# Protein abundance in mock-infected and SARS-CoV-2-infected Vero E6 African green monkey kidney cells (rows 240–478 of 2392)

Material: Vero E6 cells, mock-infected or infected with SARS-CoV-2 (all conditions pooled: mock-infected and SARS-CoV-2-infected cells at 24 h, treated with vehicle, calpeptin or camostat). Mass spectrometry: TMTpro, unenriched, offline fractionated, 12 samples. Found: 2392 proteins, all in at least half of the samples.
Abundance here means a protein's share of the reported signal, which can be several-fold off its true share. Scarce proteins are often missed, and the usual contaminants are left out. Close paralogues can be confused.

rank	gene_name	accession	protein_name	abundance (ppm)
240	OAT	A0A0D9QWX7	Ornithine aminotransferase	950
241	RPLP0	A0A0D9S4H7	60S acidic ribosomal protein P0	950
242	SNRPA	A0A0D9QUH9	Small nuclear ribonucleoprotein polypeptide A	940
243	CALR	A0A0D9R2H5	Calreticulin	940
244	MTHFD1	A0A0D9RMX2	Methylenetetrahydrofolate dehydrogenase, cyclohydrolase and formyltetrahydrofolate synthetase 1	930
245	IQGAP1	A0A0D9RWS9	IQ motif containing GTPase activating protein 1	930
246	RUVBL1	A0A0D9R8B1	RuvB-like helicase	920
247	MKI67	A0A0D9QWP1	Marker of proliferation Ki-67	910
248	RUVBL2	A0A0D9S338	RuvB-like helicase	910
249	PITRM1	A0A0D9RNC6	Pitrilysin metallopeptidase 1	910
250	SND1	A0A0D9RCS8	Staphylococcal nuclease domain-containing protein	900
251	SF3B1	A0A0D9RGG4	Splicing factor 3b subunit 1	890
252	A0A0D9S405	A0A0D9S405	Prohibitin	890
253	SF3B2	A0A0D9R6Z5	Splicing factor 3b subunit 2	880
254	PPA1	A0A0D9R7D9	Pyrophosphatase (inorganic) 1	880
255	LMAN1	A0A0D9RZZ9	Lectin, mannose binding 1	870
256	PRDX6	A0A0D9RH37	Peroxiredoxin 6	870
257	TXNDC5	A0A0D9R4Z6	Thioredoxin domain containing 5	870
258	BDH2	A0A0D9QVK4	3-hydroxybutyrate dehydrogenase 2	860
259	MAT2A	A0A0D9RUF1	S-adenosylmethionine synthase	860
260	FUS	A0A0D9R082	FUS RNA binding protein	850
261	EIF4G1	A0A0D9RMM1	Eukaryotic translation initiation factor 4 gamma 1	850
262	RACK1	A0A0D9R6N8	Receptor for activated C kinase 1	840
263	WARS	A0A0D9RD85	Tryptophanyl-tRNA synthetase	840
264	TRIM28	A0A0D9S6E6	Tripartite motif containing 28	840
265	GSN	A0A0D9RLH2	Gelsolin	830
266	RPS14	A0A0D9RGJ5	Ribosomal protein S14	830
267	CCT5	A0A0D9RXL9	Chaperonin containing TCP1 subunit 5	830
268	SERPINE1	A0A0D9RZJ3	Serpin family E member 1	830
269	QARS	A0A0D9RRQ6	Glutaminyl-tRNA synthetase	830
270	BZW1	A0A0D9REY7	Basic leucine zipper and W2 domains 1	820
271	RPS24	A0A0D9RAB6	40S ribosomal protein S24	820
272	PSME2	A0A0D9RU93	Proteasome activator subunit 2	810
273	NARS	A0A0D9RZX9	Asparaginyl-tRNA synthetase	810
274	AHCY	A0A0D9RI59	Adenosylhomocysteinase	810
275	GTF2I	A0A0D9S030	General transcription factor IIi	810
276	VARS	A0A0D9R8U1	Valyl-tRNA synthetase	800
277	PSMC2	A0A0D9RH35	Proteasome 26S subunit, ATPase 2	800
278	A0A0D9SCE0	A0A0D9SCE0	Large ribosomal subunit protein eL21	800
279	LASP1	A0A0D9S3E5	LIM and SH3 protein 1	790
280	HSD17B10	A0A0D9RJE2	Hydroxysteroid 17-beta dehydrogenase 10	790
281	HNRNPUL2	A0A0D9R300	Heterogeneous nuclear ribonucleoprotein U-like protein 2	780
282	A0A0D9RFM7	A0A0D9RFM7	S5 DRBM domain-containing protein	770
283	ATP2A2	A0A0D9S3D7	Calcium-transporting ATPase	770
284	DHX9	A0A0D9RJE1	DExH-box helicase 9	770
285	ERP29	A0A0D9S3T4	Endoplasmic reticulum resident protein 29	760
286	ILF3	A0A0D9R3S5	Interleukin enhancer binding factor 3	760
287	SMC3	A0A0D9QYP0	Structural maintenance of chromosomes protein	760
288	ASNS	A0A0D9RKS7	Asparagine synthetase [glutamine-hydrolyzing]	750
289	CORO1C	A0A0D9S2T3	Coronin	740
290	RAB7A	A0A0D9R8E8	RAB7A, member RAS oncogene family	740
291	PKLR	A0A0D9S575	Pyruvate kinase	740
292	RPS20	A0A0D9RQ30	Ribosomal_S10 domain-containing protein	740
293	A0A0D9SBL0	A0A0D9SBL0	60S ribosomal protein L6	740
294	EFTUD2	A0A0D9S0P9	Elongation factor Tu GTP binding domain containing 2	730
295	LETM1	A0A0D9RSZ9	Leucine zipper and EF-hand containing transmembrane protein 1	730
296	TPR	A0A0D9RLG8	Translocated promoter region, nuclear basket protein	730
297	ATP6V1A	A0A0D9R392	ATPase H+ transporting V1 subunit A	730
298	SUCLG2	A0A0D9RH12	Succinate--CoA ligase	720
299	UQCRB	A0A0D9RJ49	Cytochrome b-c1 complex subunit 7	720
300	LGALS1	A0A0D9R4M2	Galectin	720
301	ABCB1	A0A0D9RIY5	ATP binding cassette subfamily B member 1	720
302	EIF3C	A0A0D9R1V0	Eukaryotic translation initiation factor 3 subunit C	710
303	MAPRE3	A0A0D9RAN0	Microtubule associated protein RP/EB family member 3	710
304	ACADM	A0A0D9S6Y9	Acyl-CoA dehydrogenase medium chain	710
305	RPL24	A0A0D9R1R4	Ribosomal protein L24	710
306	HNRNPL	A0A0D9QVC3	Heterogeneous nuclear ribonucleoprotein L	710
307	COPG1	A0A0D9R8Z8	Coatomer subunit gamma	710
308	IMMT	A0A0D9RUQ5	MICOS complex subunit MIC60	710
309	DDX19A	A0A0D9QWR2	DEAD-box helicase 19A	700
310	SMC2	A0A0D9RFT6	Structural maintenance of chromosomes protein	700
311	POGLUT2	A0A0D9RY22	Protein O-glucosyltransferase 2	700
312	PSMD7	A0A0D9QVY5	Proteasome 26S subunit, non-ATPase 7	700
313	A0A0D9S965	A0A0D9S965	Prothymosin alpha	700
314	ATP1A1	A0A0D9S647	Sodium/potassium-transporting ATPase subunit alpha	700
315	PFAS	A0A0D9RDP7	Phosphoribosylformylglycinamidine synthase	690
316	SLC25A6	A0A0D9RZQ0	Solute carrier family 25 member 6	690
317	RPL15	A0A0D9RBM0	Ribosomal protein L15	690
318	WDR1	A0A0D9RUT7	WD repeat domain 1	680
319	DNAJC9	A0A0D9R8J7	DnaJ heat shock protein family (Hsp40) member C9	680
320	ARHGDIA	A0A0D9S4M8	Rho GDP dissociation inhibitor alpha	680
321	CAND1	A0A0D9QWF7	Cullin associated and neddylation dissociated 1	680
322	SLC25A3	A0A0D9S0X5	Solute carrier family 25 member 3	680
323	SLC3A2	A0A0D9R354	Solute carrier family 3 member 2	680
324	RPL26	A0A0D9RDI7	Ribosomal protein L26	680
325	PSME1	A0A0D9RUF7	Proteasome activator subunit 1	670
326	CLTA	A0A0D9RE73	Clathrin light chain A	670
327	VAPA	A0A0D9RY89	VAMP associated protein A	670
328	COX4I1	A0A0D9S208	Cytochrome c oxidase subunit 4I1	670
329	RAB11B	A0A0D9R6P7	RAB11B, member RAS oncogene family	660
330	RAD50	A0A0D9RMV7	Zinc-hook domain-containing protein	660
331	CAPZB	A0A0D9S8D8	F-actin-capping protein subunit beta	660
332	A0A0D9RJH6	A0A0D9RJH6	Thiolase N-terminal domain-containing protein	660
333	NIBAN2	A0A0D9RMR2	Niban apoptosis regulator 2	660
334	ANP32B	A0A0D9REY3	Acidic nuclear phosphoprotein 32 family member B	660
335	MRPS9	A0A0D9RWY1	Mitochondrial ribosomal protein S9	660
336	ARCN1	A0A0D9S3N4	Coatomer subunit delta	660
337	NUDT21	A0A0D9QYM3	Cleavage and polyadenylation specificity factor subunit 5	650
338	PSMC4	A0A0D9QUV1	Proteasome 26S subunit, ATPase 4	650
339	LGALS3	A0A0D9RQ93	Galectin	650
340	HSPH1	A0A0D9RZC5	Heat shock protein family H (Hsp110) member 1	640
341	A0A0D9SCC3	A0A0D9SCC3	AAA domain-containing protein	640
342	PABPC4	A0A0D9S7P0	Polyadenylate-binding protein	640
343	PSAT1	A0A0D9R5T1	Phosphoserine aminotransferase	640
344	IGF2BP2	A0A0D9RNG4	Insulin like growth factor 2 mRNA binding protein 2	640
345	MACF1	A0A0D9S7P7	Microtubule actin crosslinking factor 1	640
346	KARS	A0A0D9QUJ7	Lysine--tRNA ligase	640
347	A0A0D9SA62	A0A0D9SA62	Peptidyl-prolyl cis-trans isomerase	630
348	HP1BP3	A0A0D9S8B8	Heterochromatin protein 1 binding protein 3	630
349	MYH14	A0A0D9S4P1	Myosin heavy chain 14	630
350	PRKCSH	A0A0D9R358	Protein kinase C substrate 80K-H	620
351	KTN1	A0A0D9RQ20	Kinectin 1	620
352	EIF3I	A0A0D9S7X4	Eukaryotic translation initiation factor 3 subunit I	620
353	DCTN1	A0A0D9RSQ4	CAP-Gly domain-containing protein	620
354	PHGDH	A0A0D9S621	D-3-phosphoglycerate dehydrogenase	620
355	DDX1	A0A0D9R6A2	DEAD-box helicase 1	620
356	PSPH	A0A0D9RUB3	Phosphoserine phosphatase	620
357	YWHAG	A0A0D9RZW1	Tyrosine 3-monooxygenase/tryptophan 5-monooxygenase activation protein gamma	620
358	A0A0D9SB97	A0A0D9SB97	60S ribosomal protein L36	610
359	RSL1D1	A0A0D9R7C2	Ribosomal L1 domain containing 1	610
360	RAC1	A0A0D9RYP7	Rac family small GTPase 1	600
361	SRSF1	A0A0D9R014	Serine/arginine-rich splicing factor 1	600
362	YWHAB	A0A0D9RP06	Tyrosine 3-monooxygenase/tryptophan 5-monooxygenase activation protein beta	600
363	RPL10A	A0A0D9RC78	Ribosomal protein	600
364	ACTR2	A0A0D9RQK6	Actin-related protein 2	600
365	SSRP1	A0A0D9R0W0	FACT complex subunit SSRP1	590
366	MSH6	A0A0D9RMA6	DNA mismatch repair protein	590
367	CD44	A0A0D9QZF5	CD44 molecule (Indian blood group)	590
368	DNM1L	A0A0D9R4X2	Dynamin 1 like	590
369	DNAJB11	A0A0D9RNR3	J domain-containing protein	590
370	JPT1	A0A0D9QXE3	Jupiter microtubule associated homolog 1	590
371	RAB5C	A0A0D9S247	RAB5C, member RAS oncogene family	590
372	SEPTIN9	A0A0D9QYM1	Septin 9	590
373	UQCRC2	A0A0D9R493	Ubiquinol-cytochrome c reductase core protein 2	580
374	NUDC	A0A0D9S835	Nuclear distribution C, dynein complex regulator	580
375	LDHB	A0A0D9R6G5	L-lactate dehydrogenase	570
376	MAP1B	A0A0D9RSX6	Microtubule associated protein 1B	570
377	OGDH	A0A0D9RT06	Oxoglutarate dehydrogenase	570
378	SRRT	A0A0D9RZH5	Serrate, RNA effector molecule	570
379	UBA1	A0A0D9RMJ4	Ubiquitin like modifier activating enzyme 1	570
380	BTF3	A0A0D9RSK8	Transcription factor BTF3	570
381	TOP2A	A0A0D9S316	DNA topoisomerase 2	570
382	AKAP12	A0A0D9RP66	A-kinase anchoring protein 12	570
383	PGRMC1	A0A0D9S0H9	Progesterone receptor membrane component 1	560
384	TARS	A0A0D9RX61	Threonyl-tRNA synthetase	560
385	HARS	A0A0D9RJQ8	Histidyl-tRNA synthetase	560
386	CAPZA1	A0A0D9S6E7	F-actin-capping protein subunit alpha	560
387	HNRNPDL	A0A0D9QWR3	Heterogeneous nuclear ribonucleoprotein D like	560
388	RCN1	A0A0D9QYY1	Reticulocalbin 1	550
389	PSMC5	A0A0D9QV99	Proteasome 26S subunit, ATPase 5	550
390	SF3A1	A0A0D9RAT5	Splicing factor 3a subunit 1	550
391	PGRMC2	A0A0D9S0U5	Progesterone receptor membrane component 2	550
392	ALYREF	A0A0D9S4M9	Aly/REF export factor	550
393	PSMC3	A0A0D9R0F0	Proteasome 26S subunit, ATPase 3	550
394	CARS	A0A0D9RB19	Cysteinyl-tRNA synthetase	550
395	FN1	A0A0D9R9X4	Fibronectin 1	550
396	TBCD	A0A0D9S509	Tubulin folding cofactor D	550
397	A0A0D9S5R0	A0A0D9S5R0	S_100 domain-containing protein	550
398	FH	A0A0D9RAY1	Fumarate hydratase	550
399	A0A0D9SCR9	A0A0D9SCR9	Large ribosomal subunit protein eL31	540
400	MTPAP	A0A0D9RGX1	Mitochondrial poly(A) polymerase	540
401	GART	A0A0D9RBR7	Trifunctional purine biosynthetic protein adenosine-3	540
402	ALDH1A1	A0A0D9R755	Aldehyde dehydrogenase 1 family member A1	540
403	RANBP1	A0A0D9RHX8	RanBD1 domain-containing protein	540
404	TJP1	A0A0D9R350	Tight junction protein 1	540
405	HNRNPA0	A0A0D9S9G6	Heterogeneous nuclear ribonucleoprotein A0	530
406	DCTN2	A0A0D9QXP5	Dynactin subunit 2	530
407	RPS8	A0A0D9S7H2	40S ribosomal protein S8	530
408	SNRPA1	A0A0D9RWA2	Small nuclear ribonucleoprotein polypeptide A	530
409	ATP2B1	A0A0D9QUU6	Calcium-transporting ATPase	530
410	AK2	A0A0D9S7V6	Adenylate kinase 2, mitochondrial	530
411	A0A0D9SB62	A0A0D9SB62	40S ribosomal protein S25	530
412	CORO1B	A0A0D9R8C6	Coronin	530
413	A0A0D9SC15	A0A0D9SC15	Thioredoxin	530
414	UBA2	A0A0D9QX54	SUMO-activating enzyme subunit 2	530
415	EDF1	A0A0D9RU64	Endothelial differentiation related factor 1	520
416	A0A0D9SBZ3	A0A0D9SBZ3	Ribosomal_L6e_N domain-containing protein	520
417	MVP	A0A0D9R1C9	Major vault protein	520
418	PURB	A0A0D9SE08	Purine rich element binding protein B	520
419	OTUB1	A0A0D9R3I8	Ubiquitin thioesterase	520
420	USP7	A0A0D9R8K0	Ubiquitin specific peptidase 7	520
421	PARP1	A0A0D9RUY0	Poly(ADP-ribose) polymerase 1	520
422	GLRX3	A0A0D9QWM0	Glutaredoxin 3	520
423	PSMA3	A0A0D9RPM3	Proteasome subunit alpha type	520
424	SARNP	A0A0D9QZ24	SAP domain containing ribonucleoprotein	510
425	ATP6V1B2	A0A0D9RVV5	Vacuolar proton pump subunit B	510
426	DDX18	A0A0D9RVB2	RNA helicase	510
427	CDC42	A0A0D9S8A9	Cell division cycle 42	510
428	FARSB	A0A0D9R626	Phenylalanyl-tRNA synthetase subunit beta	510
429	A0A0D9QUP1	A0A0D9QUP1	UBIQUITIN_CONJUGAT_2 domain-containing protein	510
430	PPP1CA	A0A0D9R869	Serine/threonine-protein phosphatase	500
431	NOP56	A0A0D9REU0	NOP56 ribonucleoprotein	500
432	TMED10	A0A0D9RI92	Transmembrane p24 trafficking protein 10	500
433	PICALM	A0A0D9QUJ2	Phosphatidylinositol binding clathrin assembly protein	500
434	ATXN2L	A0A0D9R1V9	Ataxin 2 like	500
435	RNF213	A0A0D9S4D0	Ring finger protein 213	500
436	CAPRIN1	A0A0D9QZA0	Cell cycle associated protein 1	500
437	DDX3X	A0A0D9RNA2	DEAD-box helicase 3 X-linked	500
438	FKBP10	A0A0D9S2C3	Peptidylprolyl isomerase	500
439	PRPF19	A0A0D9R1Q7	Pre-mRNA processing factor 19	500
440	ITGB3	A0A0D9QUZ5	Integrin beta	500
441	PRPF6	A0A0D9RVW9	Pre-mRNA processing factor 6	500
442	PYGL	A0A0D9RRG2	Alpha-1,4 glucan phosphorylase	500
443	TCOF1	A0A0D9RGL9	Treacle ribosome biogenesis factor 1	490
444	A0A0D9SBE5	A0A0D9SBE5	Large ribosomal subunit protein uL3	490
445	SAFB	A0A0D9RC52	Scaffold attachment factor B	490
446	SRSF9	A0A0D9S4J2	Serine and arginine rich splicing factor 9	490
447	NAA15	A0A0D9S0X6	N(alpha)-acetyltransferase 15, NatA auxiliary subunit	490
448	HK2	A0A0D9RTE8	Hexokinase 2	490
449	PSMD2	A0A0D9RML4	26S proteasome non-ATPase regulatory subunit 2	490
450	A0A0D9SE44	A0A0D9SE44	40S ribosomal protein S26	480
451	A0A0D9RDK2	A0A0D9RDK2	Protein kinase domain-containing protein	480
452	A0A0D9S958	A0A0D9S958	Ribosomal protein L37a	480
453	RPL9	A0A0D9RWJ3	Ribosomal protein L9	480
454	ANXA6	A0A0D9RF24	Annexin	480
455	NQO1	A0A0D9QVX2	NAD(P)H quinone dehydrogenase 1	480
456	HGS	A0A0D9S4K7	Hepatocyte growth factor-regulated tyrosine kinase substrate	480
457	ESYT1	A0A0D9QYV7	Extended synaptotagmin 1	480
458	NDUFS3	A0A0D9R0H2	NADH:ubiquinone oxidoreductase core subunit S3	480
459	A0A0D9SAW4	A0A0D9SAW4	Tubulin-specific chaperone A	480
460	LARS	A0A0D9RIN4	Leucyl-tRNA synthetase	470
461	USP5	A0A0D9RCW2	Ubiquitin carboxyl-terminal hydrolase	470
462	TOP1	A0A0D9RN94	DNA topoisomerase I	470
463	GLS	A0A0D9RIF0	Glutaminase	470
464	EIF3D	A0A0D9R6B6	Eukaryotic translation initiation factor 3 subunit D	470
465	ETFA	A0A0D9RQB0	Electron transfer flavoprotein subunit alpha	470
466	A0A0D9SCT7	A0A0D9SCT7	ATP synthase subunit	470
467	ANP32A	A0A0D9RM50	Acidic nuclear phosphoprotein 32 family member A	470
468	GOT1	A0A0D9R091	Aspartate aminotransferase	470
469	DBN1	A0A0D9R8U2	Drebrin 1	460
470	GBE1	A0A0D9R0S5	1,4-alpha-glucan branching enzyme 1	460
471	PGM2	A0A0D9RWA7	Phosphoglucomutase 2	460
472	MTREX	A0A0D9RV11	Mtr4 exosome RNA helicase	460
473	NAT10	A0A0D9QZA6	RNA cytidine acetyltransferase	460
474	DBNL	A0A0D9RSH2	Drebrin like	460
475	RDX	A0A0D9S2M1	Radixin	460
476	MDH1	A0A0D9RQC0	Malate dehydrogenase	460
477	SRSF7	A0A0D9RIM7	Serine and arginine rich splicing factor 7	460
478	LRRC59	A0A0D9QZD3	Leucine rich repeat containing 59	460